Title: Tryptophyl-Alanine

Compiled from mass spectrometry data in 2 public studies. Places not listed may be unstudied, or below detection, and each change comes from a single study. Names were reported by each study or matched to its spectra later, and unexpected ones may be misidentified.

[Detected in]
feces (Homo sapiens) — 1 study
small intestine lumen (microbial community with Homo sapiens) — 1 study
stool (microbial community with Homo sapiens) — 1 study